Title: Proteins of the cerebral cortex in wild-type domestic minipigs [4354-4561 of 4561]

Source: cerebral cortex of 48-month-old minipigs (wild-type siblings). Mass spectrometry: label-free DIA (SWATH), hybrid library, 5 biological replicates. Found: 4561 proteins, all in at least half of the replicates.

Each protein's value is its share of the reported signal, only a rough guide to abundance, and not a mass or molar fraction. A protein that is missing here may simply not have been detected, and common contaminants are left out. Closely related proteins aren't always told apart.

  EIF4E3 Eukaryotic translation initiation factor 4E type 3; 2.4 ppm
  HMGN4 High mobility group nucleosomal binding domain 4; 2.4 ppm
  FAIM Fas apoptotic inhibitory molecule 1; 2.4 ppm
  HSPA14 Heat shock 70 kDa protein 14; 2.4 ppm
  XKR4 XK-related protein; 2.4 ppm
  LUC7L LUC7 like; 2.4 ppm
  PLEKHB1 Pleckstrin homology domain containing B1; 2.4 ppm
  PPP1R37 Protein phosphatase 1 regulatory subunit 37; 2.4 ppm
  MEMO1 Protein MEMO1; 2.4 ppm
  EIF2B2 Translation initiation factor eIF2B subunit beta; 2.4 ppm
  MEF2C Myocyte enhancer factor 2C; 2.4 ppm
  KIAA0100 KIAA0100; 2.4 ppm
  YIF1B Protein YIF1; 2.4 ppm
  LRP1B Low-density lipoprotein receptor-related protein 1B; 2.4 ppm
  PJA2 RING-type E3 ubiquitin transferase; 2.4 ppm
  GOLGA5 Golgin subfamily A member 5; 2.3 ppm
  AS3MT Arsenite methyltransferase; 2.3 ppm
  GTPBP1 GTP-binding protein 1; 2.3 ppm
  IDS Iduronate 2-sulfatase; 2.3 ppm
  CSTF1 Cleavage stimulation factor subunit 1; 2.3 ppm
  NFIX Nuclear factor 1; 2.3 ppm
  FERMT3 FERM domain containing kindlin 3; 2.3 ppm
  FADS1 Fatty acid desaturase 1; 2.3 ppm
  UBL3 Ubiquitin-like protein; 2.3 ppm
  GNPNAT1 Glucosamine 6-phosphate N-acetyltransferase; 2.2 ppm
  SLC41A3 Solute carrier family 41 member; 2.2 ppm
  SMOC1 SPARC related modular calcium binding 1; 2.2 ppm
  POGLUT1 Protein O-glucosyltransferase 1; 2.2 ppm
  GALNS N-acetylgalactosamine-6-sulfatase; 2.2 ppm
  CNDP1 Carnosine dipeptidase 1; 2.2 ppm
  TAB3 TGF-beta activated kinase 1 (MAP3K7) binding protein 3; 2.2 ppm
  LRIG1 Leucine rich repeats and immunoglobulin like domains 1; 2.1 ppm
  PIGL N-acetylglucosaminyl-phosphatidylinositol de-N-acetylase; 2.1 ppm
  IGSF9B Protein turtle homolog B; 2.1 ppm
  ADPGK ADP-dependent glucokinase; 2.1 ppm
  TOR1A Torsin; 2.1 ppm
  NUDT12 NAD-capped RNA hydrolase NUDT12; 2.1 ppm
  ELAPOR2 Endosome-lysosome associated apoptosis and autophagy regulator family member 2; 2.1 ppm
  CD44 CD44 antigen; 2.1 ppm
  RNASE4 Ribonuclease 4; 2.1 ppm
  SPIRE1 Spire type actin nucleation factor 1; 2.1 ppm
  MINDY2 Ubiquitin carboxyl-terminal hydrolase; 2.1 ppm
  ANKIB1 Ankyrin repeat and IBR domain-containing protein 1; 2 ppm
  ERGIC3 Endoplasmic reticulum-Golgi intermediate compartment protein; 2 ppm
  NUP155 Nuclear pore complex protein Nup155; 2 ppm
  DHX29 ATP-dependent RNA helicase DHX29; 2 ppm
  TTBK1 non-specific serine/threonine protein kinase; 2 ppm
  FAM110B Protein FAM110B; 2 ppm
  MTIF2 Translation initiation factor IF-2, mitochondrial; 2 ppm
  HMGB3 High mobility group protein B3; 2 ppm
  ZNRF2 E3 ubiquitin-protein ligase ZNRF2; 2 ppm
  TMEM132E Transmembrane protein 132E; 2 ppm
  RFC1 Replication factor C subunit 1; 2 ppm
  GOLT1B Golgi transport 1B; 2 ppm
  GRIN2B Glutamate receptor; 1.9 ppm
  CARTPT Cocaine- and amphetamine-regulated transcript protein; 1.9 ppm
  UFSP2 Ufm1-specific protease 2; 1.9 ppm
  SVIP Small VCP interacting protein; 1.9 ppm
  MBD3 Methyl-CpG binding domain protein 3; 1.9 ppm
  C9orf72 C9orf72-SMCR8 complex subunit; 1.9 ppm
  PTP4A1 Protein tyrosine phosphatase 4A1; 1.9 ppm
  GRK6 G protein-coupled receptor kinase; 1.9 ppm
  FAM210B Family with sequence similarity 210 member B; 1.9 ppm
  B3GAT3 Galactosylgalactosylxylosylprotein 3-beta-glucuronosyltransferase; 1.9 ppm
  ABI3BP ABI family member 3 binding protein; 1.9 ppm
  TRIM25 E3 ubiquitin/ISG15 ligase TRIM25; 1.9 ppm
  PNCK Calcium/calmodulin-dependent protein kinase type 1B; 1.9 ppm
  BAD BCL2 associated agonist of cell death; 1.8 ppm
  ASIC1 Acid-sensing ion channel 1; 1.8 ppm
  TTC9C Tetratricopeptide repeat protein 9C; 1.8 ppm
  GTF2F2 General transcription factor IIF subunit 2; 1.8 ppm
  NHP2 H/ACA ribonucleoprotein complex subunit 2; 1.8 ppm
  RETREG3 Reticulophagy regulator 3; 1.8 ppm
  COL6A3 Collagen alpha-3(VI) chain; 1.8 ppm
  MOCS3 Adenylyltransferase and sulfurtransferase MOCS3; 1.8 ppm
  DNAJB14 DnaJ homolog subfamily B member 14; 1.7 ppm
  MAP3K4 Mitogen-activated protein kinase kinase kinase 4; 1.7 ppm
  MRPL47 Large ribosomal subunit protein uL29m; 1.7 ppm
  GNE Bifunctional UDP-N-acetylglucosamine 2-epimerase/N-acetylmannosamine kinase; 1.7 ppm
  CAV1 Caveolin-1; 1.7 ppm
  MRPL2 Large ribosomal subunit protein uL2m; 1.7 ppm
  KCNB1 Potassium voltage-gated channel subfamily B member 1; 1.7 ppm
  DEPTOR DEP domain-containing mTOR-interacting protein; 1.7 ppm
  PSMB9 Proteasome subunit beta; 1.7 ppm
  DCAF8 DDB1 and CUL4 associated factor 8; 1.6 ppm
  C15H2orf88 Small membrane A-kinase anchor protein; 1.6 ppm
  SLC39A6 Zinc transporter ZIP6; 1.6 ppm
  SCIN Scinderin; 1.6 ppm
  RAB11FIP2 Rab11 family-interacting protein 2; 1.6 ppm
  BIRC6 Dual E2 ubiquitin-conjugating enzyme/E3 ubiquitin-protein ligase BIRC6; 1.6 ppm
  ARHGEF9 Rho guanine nucleotide exchange factor 9; 1.6 ppm
  BCAR3 BCAR3 adaptor protein, NSP family member; 1.6 ppm
  TBC1D23 TBC1 domain family member 23; 1.6 ppm
  LIAS Lipoyl synthase, mitochondrial; 1.6 ppm
  PPP1R11 E3 ubiquitin-protein ligase PPP1R11; 1.6 ppm
  ARFGAP3 ADP-ribosylation factor GTPase-activating protein 3; 1.5 ppm
  SPRED2 Sprouty-related, EVH1 domain-containing protein 2; 1.5 ppm
  SNX19 Sorting nexin-19; 1.5 ppm
  MRE11 Double-strand break repair protein; 1.5 ppm
  MAGI3 Membrane-associated guanylate kinase, WW and PDZ domain-containing protein 3; 1.5 ppm
  GDPD5 Glycerophosphodiester phosphodiesterase domain containing 5; 1.5 ppm
  NTNG1 Netrin-G1; 1.5 ppm
  PHACTR3 Phosphatase and actin regulator; 1.5 ppm
  CNOT10 CCR4-NOT transcription complex subunit 10; 1.5 ppm
  FERRY3 FERRY endosomal RAB5 effector complex subunit 3; 1.5 ppm
  EFNB2 Ephrin-B2; 1.5 ppm
  RPRD1A Regulation of nuclear pre-mRNA domain-containing protein; 1.5 ppm
  CDK16 cyclin-dependent kinase; 1.5 ppm
  HTD2 Hydroxyacyl-thioester dehydratase type 2; 1.5 ppm
  GNA12 G protein subunit alpha 12; 1.5 ppm
  CHRM1 Muscarinic acetylcholine receptor M1; 1.4 ppm
  VSTM2L V-set and transmembrane domain-containing protein 2-like protein; 1.4 ppm
  RPP30 Ribonuclease P protein subunit p30; 1.4 ppm
  EMB Embigin; 1.4 ppm
  GCC2 GRIP and coiled-coil domain containing 2; 1.4 ppm
  A0A4X1VA51 Stromal interaction molecule 2; 1.4 ppm
  FBXL17 F-box/LRR-repeat protein 17; 1.4 ppm
  PSMD10 26S proteasome non-ATPase regulatory subunit 10; 1.3 ppm
  LYPLAL1 Lysophospholipase-like protein 1; 1.3 ppm
  DHRS13 Dehydrogenase/reductase SDR family member 13; 1.3 ppm
  PIK3R2 Phosphatidylinositol 3-kinase regulatory subunit beta; 1.3 ppm
  MRPS14 28S ribosomal protein S14, mitochondrial; 1.3 ppm
  CSPG4 Chondroitin sulfate proteoglycan 4; 1.3 ppm
  MGRN1 E3 ubiquitin-protein ligase; 1.3 ppm
  CLDN10 Claudin; 1.3 ppm
  BRINP2 BMP/retinoic acid inducible neural specific 2; 1.2 ppm
  UNC5A Netrin receptor UNC5; 1.2 ppm
  MAD1L1 Mitotic arrest deficient 1 like 1; 1.2 ppm
  KCNK4 Potassium channel subfamily K member 4; 1.2 ppm
  GRIK3 Glutamate receptor; 1.2 ppm
  AFMID Kynurenine formamidase; 1.2 ppm
  CCDC127 Coiled-coil domain-containing protein 127; 1.2 ppm
  GSDMD Gasdermin-D; 1.2 ppm
  GALNT17 Polypeptide N-acetylgalactosaminyltransferase; 1.2 ppm
  GULP1 PTB domain-containing engulfment adapter protein 1; 1.1 ppm
  SOS1 SOS Ras/Rac guanine nucleotide exchange factor 1; 1.1 ppm
  ALKBH5 RNA demethylase ALKBH5; 1.1 ppm
  COX16 Cytochrome c oxidase assembly protein COX16 homolog, mitochondrial; 1.1 ppm
  SPHKAP SPHK1 interactor, AKAP domain containing; 1.1 ppm
  IK IK cytokine; 1.1 ppm
  TCF25 Transcription factor 25; 1.1 ppm
  MYO9B Myosin IXB; 1.1 ppm
  SPATA13 Spermatogenesis-associated protein 13; 1.1 ppm
  PHAX Phosphorylated adapter RNA export protein; 1.1 ppm
  MEF2D Myocyte enhancer factor 2D; 1.1 ppm
  KIDINS220 Kinase D-interacting substrate of 220 kDa; 1 ppm
  COX20 Cytochrome c oxidase assembly protein COX20, mitochondrial; 1 ppm
  GOLIM4 Golgi integral membrane protein 4; 1 ppm
  ANKRD63 Ankyrin repeat domain 63; 1 ppm
  RAB26 small monomeric GTPase; 1 ppm
  BLOC1S3 Biogenesis of lysosome-related organelles complex 1 subunit 3; 1 ppm
  TNS2 Tensin 2; 1 ppm
  IRF3 Interferon regulatory factor 3; 1 ppm
  SLC4A3 Anion exchange protein; 1 ppm
  SLC5A3 Sodium/myo-inositol cotransporter; 1 ppm
  MLIP Muscular LMNA interacting protein; 0.99 ppm
  ATG13 Autophagy-related protein 13; 0.99 ppm
  KCMF1 E3 ubiquitin-protein ligase KCMF1; 0.98 ppm
  EXD2 Exonuclease 3'-5' domain-containing protein 2; 0.97 ppm
  EVI5 Ecotropic viral integration site 5; 0.97 ppm
  MKRN1 RING-type E3 ubiquitin transferase; 0.97 ppm
  MOSPD2 Motile sperm domain-containing protein 2; 0.96 ppm
  ABCA5 Cholesterol transporter ABCA5; 0.95 ppm
  ABCF2 ATP-binding cassette sub-family F member 2; 0.91 ppm
  UNK RING finger protein unkempt homolog; 0.9 ppm
  SMYD3 Histone-lysine N-methyltransferase SMYD3; 0.89 ppm
  POLDIP3 Polymerase delta-interacting protein 3; 0.89 ppm
  GOLPH3L Golgi phosphoprotein 3 like; 0.87 ppm
  LRRC8C Volume-regulated anion channel subunit LRRC8C; 0.87 ppm
  ZC3H14 Zinc finger CCCH domain-containing protein 14; 0.86 ppm
  CPNE9 Copine family member 9; 0.86 ppm
  RASA3 Ras GTPase-activating protein 3; 0.85 ppm
  ANKLE2 Ankyrin repeat and LEM domain-containing protein 2; 0.84 ppm
  PEX11B Peroxisomal biosis factor 11 beta; 0.83 ppm
  GTF2E1 General transcription factor IIE subunit 1; 0.82 ppm
  RALYL RALY RNA binding protein like; 0.81 ppm
  MAPK12 Mitogen-activated protein kinase; 0.8 ppm
  TRIM33 E3 ubiquitin-protein ligase TRIM33; 0.75 ppm
  IRF2BP2 Interferon regulatory factor 2 binding protein 2; 0.75 ppm
  SLC9B2 Solute carrier family 9 member B2; 0.75 ppm
  GGA2 Golgi associated, gamma adaptin ear containing, ARF binding protein 2; 0.74 ppm
  TRMT5 tRNA (guanine(37)-N1)-methyltransferase; 0.73 ppm
  KIRREL3 Kirre like nephrin family adhesion molecule 3; 0.68 ppm
  TBC1D1 TBC1 domain family member 1; 0.68 ppm
  NUP160 Nucleoporin 160; 0.67 ppm
  PPP1R8 Nuclear inhibitor of protein phosphatase 1; 0.61 ppm
  ADAM9 ADAM metallopeptidase domain 9; 0.59 ppm
  ANKRD44 Ankyrin repeat domain 44; 0.59 ppm
  FAM120C Family with sequence similarity 120 member C; 0.55 ppm
  CCN3 CCN family member 3; 0.54 ppm
  SPRY2 Protein sprouty homolog 2; 0.51 ppm
  TRAF2 TNF receptor-associated factor; 0.5 ppm
  ZMYM3 Zinc finger MYM-type containing 3; 0.5 ppm
  DIXDC1 DIX domain containing 1; 0.49 ppm
  MRPL34 Large ribosomal subunit protein bL34m; 0.48 ppm
  PODXL2 Podocalyxin like 2; 0.44 ppm
  GTDC1 tRNA-queuosine alpha-mannosyltransferase; 0.44 ppm
  DOCK11 Dedicator of cytokinesis 11; 0.43 ppm
  MT4 Metallothionein; 0.36 ppm
  RNF14 E3 ubiquitin-protein ligase RNF14; 0.35 ppm
  CERT1 Ceramide transfer protein; 0.32 ppm
  YAP1 Transcriptional coactivator YAP1; 0.31 ppm
  HMGN3 High mobility group nucleosome-binding domain-containing protein 3; 0.27 ppm
  YAF2 YY1 associated factor 2; 0.23 ppm
  LEMD3 Inner nuclear membrane protein Man1; 0.23 ppm
  RBM15 RNA-binding protein 15; 0.22 ppm
  EEIG1 Estrogen-induced osteoclastosis regulator 1; 0.14 ppm
  LRRC8D Volume-regulated anion channel subunit LRRC8D; 0.071 ppm